Pstk, L-seryl-tRNA(Sec) kinase, Mus musculus

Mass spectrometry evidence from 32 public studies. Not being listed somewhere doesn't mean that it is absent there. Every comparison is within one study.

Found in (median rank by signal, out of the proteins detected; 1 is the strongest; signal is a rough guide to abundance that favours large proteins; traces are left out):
- pancreas; no. 3200 of 7400 (2 studies, 2400 to 4100)
- mini-oocytes; no. 3700 of 6000 (1 study)
- embryonic stem cells; no. 4100 of 7200 (6 studies, 3500 to 5000)
- embryonic fibroblasts; no. 4800 of 8000 (2 studies, 4600 to 4900)
- kidney; no. 4600 of 7400 (3 studies, 4400 to 6800)
- Th2 cells; no. 4800 of 7200 (1 study)
- IMG microglial cells; no. 4900 of 7300 (1 study)
- spinal cord; no. 4800 of 6900 (1 study)
- MIN6 cells; no. 5500 of 8300 (1 study)
- liver; no. 5700 of 8600 (5 studies, 4700 to 6400)
- brain; no. 6000 of 9400 (1 study)

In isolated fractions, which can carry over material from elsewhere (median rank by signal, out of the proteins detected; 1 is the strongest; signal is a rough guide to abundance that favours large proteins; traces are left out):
- embryonic stem cells, chromatin; no. 2100 of 7900 (1 study)

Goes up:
- 8-cell embryo vs 4-cell embryo [mouse oocytes and preimplantation embryos]: 2.1× (n=3)
- TLR9 ligand added vs none, in wild-type B cells stimulated with anti-IgM and anti-CD40 [splenic CD23+ B cells from mice, purified and stimulated in vitro]: 1.6× (n=4)
- TLR9 ligand added vs none, in Rock1 knockout B cells stimulated with anti-IgM and anti-CD40 [splenic CD23+ B cells from mice, purified and stimulated in vitro]: 1.7× (n=4)

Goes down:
- wild-type C. rodentium-attached cells (6 dpi) vs uninfected [EpCAM+ colonic epithelial cells sorted from distal colon of C57BL/6 mice]: 1.8× (n=3)
- CRM12 C. rodentium-attached cells (6 dpi) vs uninfected [EpCAM+ colonic epithelial cells sorted from distal colon of C57BL/6 mice]: 1.4× (n=3)
- CYLD-deficient vs wild-type, day 3 of reprogramming [mouse embryonic fibroblasts and early iPSC colonies during reprogramming with Yamanaka factors]: quantified only in WT day 3 (n=3)
- 96 h vs 0 h [mouse embryonic stem cell-derived gastruloids]: 1.6× (n=3)
- 120 h vs 0 h [mouse embryonic stem cell-derived gastruloids]: 1.9× (n=3)
- 6-AN/Cys@ZIF-8 (24 h) vs untreated [mouse Hepa1-6 hepatoma cells]: 1.8× (n=4)
- postnatal day 5 vs day 2 [oocytes isolated from mouse ovaries]: 1.9× (n=6)
- zygotene vs leptotene spermatocytes [sorted male germ cells from mouse testis]: 1.9× (n=3)
- early diplotene vs late pachytene spermatocytes [sorted male germ cells from mouse testis]: 3× (n=3)

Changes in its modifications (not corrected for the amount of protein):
- S195 phosphorylation (Q8BP74): human ULK1 re-expression vs vector control, both starved in HBSS [ULK1/ULK2 double knockout mouse embryonic fibroblasts]: 3.9× higher (n=5)